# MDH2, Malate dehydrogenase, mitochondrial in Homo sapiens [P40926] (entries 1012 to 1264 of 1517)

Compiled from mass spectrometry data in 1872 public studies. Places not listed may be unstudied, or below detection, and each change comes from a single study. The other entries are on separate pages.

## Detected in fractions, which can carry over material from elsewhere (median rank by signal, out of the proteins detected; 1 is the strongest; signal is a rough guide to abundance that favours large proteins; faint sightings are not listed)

HEK293 cells, nucleus [#37 of 1200 (1 study)]
brain, total lysate [#35 of 1100 (1 study)]
fetal cortex cerebroids, cellular CHAPS-soluble fraction [#56 of 2700 (1 study)]
MCF7 cells, nucleus [#34 of 980 (1 study)]
Brodmann area 39 cortex, sarkosyl-insoluble fraction [#38 of 1200 (1 study)]
adipocytes, mitochondria [#51 of 2000 (1 study)]
HCT116 cells, nucleus [#64 of 3100 (4 studies, 23 to 490)]
lung cancer cell lines, culture medium [#74 of 4100 (1 study)]
HepG2 cells, mitochondria [#48 of 1700 (1 study)]
BxPC-3 cells, culture medium [#60 of 2600 (1 study)]
fibroblasts, organelles (Homo sapiens with Murine respirovirus) [#99 of 6700 (1 study)]
kidney tubulointerstitium, cellular fraction [#54 of 2000 (1 study)]
LS1034 cells, culture medium [#95 of 5700 (1 study)]
liver, low-speed pellet [#76 of 3600 (1 study)]
retina, RIPA buffer extract [#86 of 4600 (1 study)]
16HBE14o- cells, microvesicles [#80 of 3800 (1 study)]
brain microvascular endothelial cells, culture medium [#54 of 1700 (1 study)]
H3255 cells, culture medium [#40 of 840 (1 study)]
angular gyrus, sarkosyl-insoluble fraction [#120 of 7500 (1 study)]
DOK cells, migrasomes [#67 of 2300 (1 study)]
HCT116 cells, mitochondria [#62 of 1900 (2 studies, 5 to 120)]
trophectoderm stem cells, nanovesicles [#66 of 2100 (1 study)]
substantia nigra pars compacta, neuromelanin granules [#52 of 1200 (1 study)]
COLO 205 cells, culture medium [#72 of 2200 (1 study)]
SW480 cells, culture medium [#94 of 3700 (2 studies, 88 to 100)]
HCT116 cells, cytoplasm [#85 of 3000 (2 studies, 37 to 130)]
HUVEC, culture medium [#87 of 3100 (1 study)]
gastric mucus, mucus [#49 of 970 (1 study)]
cingulate gyrus, sarkosyl-insoluble fraction [#53 of 1100 (1 study)]
liver, RIPA-soluble fraction [#79 of 2200 (1 study)]
SiHa cells, cytoplasm [#78 of 2200 (1 study)]
engineered vascular tissue, ECM-enriched extract (guanidine) [#150 of 7800 (1 study)]
MHCCLM3 cells, extracellular vesicles [#65 of 1500 (1 study)]
cancer-associated fibroblasts, culture medium [#110 of 4100 (1 study)]
spinal cord, synaptoneurosomes [#130 of 5500 (1 study)]
HT-29 cells, culture medium [#81 of 2200 (1 study)]
SK-N-AS cells, plasma membrane [#120 of 4400 (1 study)]
myeloma plasma cells, cell surface [#80 of 2000 (1 study)]
SH-SY5Y cells, cell surface [#87 of 2300 (1 study)]
HCT116 cells, culture medium [#90 of 2400 (2 studies, 59 to 120)]
LNCaP cells, extracellular vesicles [#110 of 3800 (1 study)]
fibroblasts, nucleus [#150 of 6600 (1 study)]
brain, extracellular vesicles [#94 of 2400 (2 studies, 62 to 120)]
PC-3 cells, extracellular vesicles [#110 of 3600 (1 study)]
HEK293T cells, mitoribosomes [#46 of 580 (1 study)]
kidney organoids, extracellular matrix [#110 of 3500 (1 study)]
MOLM-13 cells, mitochondria [#88 of 2100 (1 study)]
liver, S9 fraction [#57 of 850 (1 study)]
MDA-MB-231 cells, nucleus [#130 of 4600 (1 study)]
LN-18 cells, culture medium [#45 of 510 (1 study)]
hippocampus, RIPA buffer extract [#130 of 4200 (1 study)]
Huh7 cells, cytoplasm [#150 of 5700 (1 study)]
HCC4011 cells, culture medium [#59 of 850 (1 study)]
colorectal cancer cell lines, culture medium [#130 of 4100 (1 study)]
Caco-2 cells, culture medium [#94 of 2100 (2 studies, 50 to 140)]
pancreatic cancer cells, culture medium [#75 of 1300 (1 study)]
OE21 cells, culture medium [#72 of 1200 (1 study)]
RKO cells, culture medium [#97 of 2200 (1 study)]
LAPC-4 cells, extracellular vesicles [#160 of 5600 (1 study)]
glioblastoma cells, culture medium [#100 of 2300 (2 studies, 69 to 130)]
fibroblasts, nucleus (Homo sapiens with Murine respirovirus) [#170 of 6600 (1 study)]
lung, soluble fraction [#100 of 2300 (1 study)]
foreskin fibroblasts, cytoplasm [#160 of 5900 (1 study)]
HCT116 cells, membranes [#120 of 3100 (2 studies, 96 to 140)]
prostate cancer cells, culture medium [#130 of 3600 (2 studies, 100 to 160)]
breast cancer cell lines, culture medium [#86 of 1500 (1 study)]
IMR-90 cells, lysosomes [#82 of 1300 (1 study)]
SH-SY5Y cells, extracellular neuromelanin-like granules [#100 of 1900 (1 study)]
HepG2 cells, culture medium [#82 of 1100 (1 study)]
fetal cortex cerebroids, soluble ECM fraction [#130 of 2800 (1 study)]
NCI-H2081 cells, culture medium [#98 of 1400 (1 study)]
DiFi cells, supermeres [#86 of 1100 (2 studies, 20 to 150)]
iPSC-derived motor neurons, synaptosomes [#150 of 3300 (1 study)]
HEK293T cells, culture medium [#100 of 1600 (1 study)]
A431 cells, culture medium [#89 of 1100 (1 study)]
MHCC97L cells, extracellular vesicles [#100 of 1500 (1 study)]
SK-N-BE(2)-C cells, plasma membrane [#190 of 4900 (1 study)]
MIA PaCa-2 cells, culture medium [#130 of 2500 (3 studies, 120 to 260)]
spinal microtissues, culture medium [#77 of 830 (1 study)]
brain, sarkosyl-insoluble fraction [#140 of 2500 (1 study)]
L363 cells, cell surface [#150 of 3000 (1 study)]
WI-26 fibroblasts, culture medium [#120 of 2000 (1 study)]
endometrial stromal cells, culture medium [#68 of 620 (1 study)]
A549 cells, culture medium [#150 of 2900 (2 studies, 110 to 190)]
pancreatic cancer cell lines, culture medium [#150 of 2900 (2 studies, 56 to 250)]
THP-1 macrophages, culture medium [#97 of 1200 (3 studies, 76 to 310)]
frontal cortex, high-speed pellet [#94 of 1100 (1 study)]
Jurkat cells, extracellular vesicles [#190 of 4600 (1 study)]
RPMI 8226 cells, cell surface [#150 of 2900 (2 studies, 120 to 180)]
HEK293T cells, FUS droplets [#140 of 2400 (1 study)]
circulating angiogenic cells, culture medium [#96 of 1100 (1 study)]
HPDE H6c7 cells, culture medium [#67 of 510 (1 study)]
HCC4006 cells, culture medium [#88 of 850 (1 study)]
skin, amyloid fibril extract [#130 of 1900 (1 study)]
primary hepatocytes, culture medium [#89 of 870 (1 study)]
KU812 cells, RNA-binding proteome [#110 of 1400 (1 study)]
3D bone model, culture medium [#140 of 2300 (1 study)]
liver, mitochondria [#67 of 480 (1 study)]
caudate nucleus, extracellular vesicles [#89 of 840 (1 study)]
bronchial epithelial cells, apical secretome [#69 of 500 (1 study)]
pancreatic cancer stem cells, culture medium [#120 of 1400 (1 study)]
HaCaT cells, culture medium [#100 of 1100 (3 studies, 64 to 170)]
mesenchymal stem cells, culture medium [#97 of 950 (1 study)]
cancer-associated myofibroblasts, culture medium [#100 of 1000 (1 study)]
HPDE cells, culture medium [#140 of 2000 (1 study)]
MEG-01 cells, secretome [#160 of 2300 (1 study)]
U937 cells, culture medium [#150 of 2100 (1 study)]
MIA PaCa-2 cells, membranes [#160 of 2300 (1 study)]
HEK293 cells, exported nanoparticle-condensate complexes [#170 of 2500 (1 study)]
HIPEC cells, extracellular vesicles [#160 of 2200 (1 study)]
MCF-7 cells, extracellular vesicles [#150 of 2000 (4 studies, 9 to 720)]
H1650 cells, culture medium [#91 of 730 (1 study)]
BEAS-2B cells, cytoplasm [#210 of 3800 (1 study)]
pancreatic cancer cell lines, nucleus [#180 of 2800 (1 study)]
pancreatic cancer cell lines, cell surface [#200 of 3600 (1 study)]
MDA-MB-231 cells, culture medium [#170 of 2300 (4 studies, 110 to 290)]
iPSC-derived astrocytes, culture medium [#200 of 3100 (1 study)]
H1299 cells, extracellular vesicles [#89 of 640 (1 study)]
prefrontal cortex, large extracellular vesicles [#110 of 1100 (1 study)]
PLB-985 cells, extracellular vesicles (Homo sapiens with Aspergillus fumigatus) [#140 of 1500 (1 study)]
prefrontal cortex, extracellular vesicles [#100 of 820 (1 study)]
frontal cortex, sarkosyl-insoluble fraction [#140 of 1400 (2 studies, 30 to 240)]
neuroblastoma xenograft, plasma membrane [#240 of 4300 (1 study)]
virions (Human betaherpesvirus 5 with Homo sapiens) [#180 of 2300 (2 studies, 160 to 190)]
HepaRG cells, culture medium [#94 of 640 (1 study)]
skin, cellular extract [#140 of 1500 (1 study)]
brain microvascular endothelial cells, extracellular vesicles [#180 of 2200 (2 studies, 130 to 220)]
SH-SY5Y cells, plasma membrane [#260 of 4600 (1 study)]
HEK293T cells, polyG inclusions [#86 of 520 (1 study)]
BLaER1 cells, chromatin [#260 of 4800 (1 study)]
adipocytes, culture medium [#150 of 1600 (1 study)]
BV-173 cells, cell surface [#190 of 2500 (1 study)]
MRC-5 cells, membranes [#120 of 870 (1 study)]
brain microvessels, microvessels [#160 of 1600 (1 study)]
dental pulp stem cells, culture medium [#190 of 2300 (1 study)]
HNSCC cell lines, culture medium [#220 of 3000 (1 study)]
H69AR cells, membranes [#120 of 830 (1 study)]
BJ fibroblasts, protein aggregates [#160 of 1500 (1 study)]
KG-1a cells, SMA-resistant membranes [#210 of 2700 (1 study)]
PLB-985 cells, extracellular vesicles [#160 of 1500 (1 study)]
bone marrow mesenchymal stromal cells, culture medium [#190 of 1900 (1 study)]
neuroblastoma tumoroids, culture medium [#150 of 1200 (1 study)]
cerebral cortex, synaptosomes [#120 of 840 (1 study)]
tumoroids, culture medium [#120 of 760 (1 study)]
naive pluripotent stem cells, chromatin [#320 of 5600 (1 study)]
myotubes, culture medium [#220 of 2500 (1 study)]
bronchial epithelial cells, mucus [#280 of 4000 (1 study)]
16HBE14o- cells, microvesicles (Homo sapiens with Mycobacteroides abscessus) [#300 of 4500 (1 study)]
HS-5 cells, culture medium [#200 of 1900 (1 study)]
blood plasma, extracellular vesicles [#190 of 1700 (4 studies, 100 to 510)]
salivary pellicle, pellicle [#96 of 450 (1 study)]
SU-DHL-5 cells, chromatin [#260 of 3400 (1 study)]
dermis, salt-extractable matrix [#120 of 640 (1 study)]
MM.1S cells, cell surface [#250 of 2900 (1 study)]
KM12L4a cells, culture medium [#240 of 2700 (1 study)]
MIHA cells, extracellular vesicles [#200 of 1800 (1 study)]
H522 cells, culture medium [#160 of 1300 (1 study)]
monocyte-derived macrophages, culture medium [#140 of 930 (1 study)]
HEK293 cells, culture medium [#210 of 1900 (2 studies, 180 to 240)]
THP-1 macrophages, lipid droplets [#190 of 1600 (1 study)]
H1703 cells, culture medium [#160 of 1100 (1 study)]
retinal pigment epithelium, mitochondria-enriched fraction [#310 of 4100 (1 study)]
T98G cells, culture medium [#100 of 450 (1 study)]
Huh7 cells, culture medium [#190 of 1400 (1 study)]
stem cells from human exfoliated deciduous teeth, culture medium [#230 of 2100 (1 study)]
LN-308 cells, culture medium [#160 of 1100 (1 study)]
keratinocytes, culture medium [#190 of 1400 (2 studies, 140 to 230)]
SEM cells, cell surface [#240 of 2400 (1 study)]
H1299 cells, nuclear inclusions [#290 of 3300 (1 study)]
trophectoderm stem cells, extracellular vesicles [#240 of 2300 (1 study)]
HBEC34-KT cells, culture medium [#360 of 5000 (1 study)]
JEG-3 cells, extracellular vesicles (Homo sapiens with Zika virus) [#200 of 1600 (1 study)]
pancreatic stellate cells, culture medium [#230 of 2100 (1 study)]
BEAS-2B cells, nucleus [#300 of 3600 (1 study)]
trophectoderm stem cells, cell surface [#160 of 1000 (1 study)]
HEK293 cells, extracellular vesicles [#140 of 770 (1 study)]
MRC-5 cells, extracellular vesicles [#150 of 860 (2 studies, 100 to 200)]
iPSC-derived cortical neurons, insoluble fraction [#290 of 3200 (1 study)]
16HBE14o- cells, extracellular vesicles [#180 of 1200 (1 study)]
LoVo cells, extracellular vesicles [#230 of 2000 (1 study)]
HEK293T cells, microsomes [#420 of 6400 (1 study)]
spinal cord, insoluble fraction [#140 of 690 (1 study)]
Kelly cells, plasma membrane [#300 of 3400 (1 study)]
induced pluripotent stem cells, culture medium [#210 of 1600 (1 study)]
amniotic mesenchymal stem cells, culture medium [#160 of 970 (1 study)]
NALM-6 cells, SMA-resistant membranes [#130 of 580 (1 study)]
MDA-MB-468 cells, culture medium [#260 of 2400 (1 study)]
hippocampus, extracellular vesicles [#160 of 870 (1 study)]
liver, microsomes [#340 of 3800 (1 study)]
kidney tubulointerstitium, extracellular matrix-enriched fraction [#210 of 1500 (1 study)]
platelets, secretome [#240 of 1900 (1 study)]
HL-60 cells, SMA-resistant membranes [#200 of 1400 (1 study)]
stomach, ultrafiltrate fraction (<10 kDa) [#110 of 410 (1 study)]
Caco-2 cells, membranes [#290 of 2600 (1 study)]
EBV B lymphoblastoid cells, cell surface [#300 of 2700 (1 study)]
TOM-1 cells, cell surface [#280 of 2300 (1 study)]
N/TERT keratinocytes, culture medium [#160 of 740 (1 study)]
H1975 cells, culture medium [#180 of 920 (2 studies, 63 to 300)]
MDA-MB-231 cells, cytosol [#390 of 4200 (1 study)]
U2OS cells, nucleus [#330 of 3100 (1 study)]
AsPC-1 cells, culture medium [#220 of 1300 (1 study)]
nasal epithelial cells, mucus [#380 of 4000 (1 study)]
colorectal cancer organoids, culture medium [#370 of 3700 (1 study)]
amniotic epithelial cells, culture medium [#180 of 890 (1 study)]
HIPEC cells, extracellular vesicles (Homo sapiens with Human betaherpesvirus 5) [#300 of 2300 (1 study)]
adipose-derived stem cells, culture medium [#160 of 700 (1 study)]
bone marrow mesenchymal stem cells, culture medium [#170 of 760 (2 studies, 120 to 230)]
SW1573 cells, culture medium [#190 of 970 (1 study)]
middle frontal gyrus, membranes [#260 of 1700 (1 study)]
BEL-1 cells, cell surface [#300 of 2300 (1 study)]
AMO-1 cells, cell surface [#320 of 2600 (3 studies, 180 to 400)]
C91/PL cells, virions (Homo sapiens with Human T-lymphotropic virus 1) [#280 of 2100 (1 study)]
HUVEC, extracellular matrix deposit [#260 of 1700 (1 study)]
SUP-B15 cells, cell surface [#310 of 2300 (1 study)]
NB-EBC1 cells, plasma membrane [#460 of 5000 (1 study)]
breast cancer bone metastatic cells, Dact1 condensates [#210 of 1100 (1 study)]
bone marrow, extracellular vesicles [#200 of 950 (1 study)]
stomach, ultrafiltrate below 10 kDa [#270 of 1700 (1 study)]
platelets, extracellular vesicles [#190 of 810 (1 study)]
U2OS cells, microtubule-enriched residue [#360 of 2800 (1 study)]
NB-19 cells, culture medium [#180 of 750 (1 study)]
K562 cells, SMA-resistant membranes [#180 of 710 (1 study)]
glomerulus, extracellular matrix-enriched fraction [#220 of 1100 (1 study)]
OMM2.5 cells, extracellular vesicles [#270 of 1600 (1 study)]
vascular smooth muscle cells, extracellular vesicles [#430 of 3900 (1 study)]
frontal cortex, extracellular matrix [#210 of 900 (1 study)]
JEG-3 cells, extracellular vesicles [#280 of 1600 (1 study)]
HL-60 cells, nucleus [#280 of 1600 (2 studies, 190 to 360)]
fibroblasts, culture medium [#220 of 970 (2 studies, 180 to 260)]
aortic valve, core matrisome extract [#190 of 740 (1 study)]
metastatic melanoma tissue, extracellular vesicles [#560 of 6000 (1 study)]
A549 cells, late endosomes (Homo sapiens with Influenza A virus) [#620 of 7200 (1 study)]
IMR-5 cells, plasma membrane [#490 of 4500 (1 study)]
adipose-derived mesenchymal stromal cells, culture medium [#220 of 880 (3 studies, 110 to 220)]
Jurkat cells, SMA-resistant membranes [#280 of 1500 (1 study)]
aorta, anion exchange late peak [#300 of 1700 (1 study)]
fetal cortex cerebroids, insoluble extracellular matrix fraction [#380 of 2500 (1 study)]
N/TERT keratinocytes, cell surface [#410 of 2800 (1 study)]
RPE1 cells, DNA-protein cross-links [#360 of 2200 (1 study)]
SUIT-2 cells, culture medium [#330 of 1900 (1 study)]
iPSC-derived astrocytes, extracellular vesicles (Homo sapiens with JC polyomavirus) [#470 of 3600 (1 study)]
MCF10A cells, extracellular vesicles [#280 of 1300 (2 studies, 32 to 520)]
SK-BR-3 cells, membranes [#390 of 2500 (1 study)]
liver, RIPA-insoluble fraction [#310 of 1600 (1 study)]
REH cells, cell surface [#380 of 2300 (1 study)]
blood, depleted of abundant proteins [#260 of 1100 (1 study)]
RS4;11 cells, cell surface [#420 of 2600 (1 study)]
RPE1 cells, chromatin [#550 of 4600 (1 study)]
saliva, extracellular vesicles [#280 of 1100 (1 study)]
cerebral cortex, microvessels [#640 of 6100 (1 study)]
mesenchymal stromal cells, extracellular vesicles [#380 of 2200 (1 study)]
Man-13 embryonic stem cells, culture medium [#400 of 2300 (1 study)]
iPSC-derived astrocytes, extracellular vesicles [#510 of 3600 (1 study)]